Title: Sus scrofa PTPRF (protein-tyrosine-phosphatase) [A0A287A7L8]

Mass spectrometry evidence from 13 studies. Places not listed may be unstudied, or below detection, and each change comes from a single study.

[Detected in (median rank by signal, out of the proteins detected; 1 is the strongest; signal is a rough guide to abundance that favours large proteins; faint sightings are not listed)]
anterior pituitary cells	#680 of 6400 (1 study)
cerebrospinal fluid	#290 of 740 (1 study)
caudate nucleus	#1200 of 5100 (1 study)
cerebral cortex	#1300 of 4600 (1 study)
granulosa cells	#1100 of 3100 (1 study)
endometrium	#1600 of 5100 (1 study)
pituitary gland	#2600 of 6400 (1 study)
kidney	#2000 of 3300 (1 study)
lung	#2800 of 6100 (1 study)
pancreas	#3000 of 6500 (2 studies, 1100 to 4800)
pancreatic ductal organoids	#3400 of 8300 (1 study)
liver	#2800 of 5600 (1 study)
lung	#2700 of 4600 (1 study)

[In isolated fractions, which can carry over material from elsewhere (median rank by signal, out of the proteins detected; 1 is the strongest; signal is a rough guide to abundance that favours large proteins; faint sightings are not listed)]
gastric parietal cells, stimulation-associated vesicles	#490 of 2400 (1 study)
gastric parietal cells, tubulovesicles	#560 of 2400 (1 study)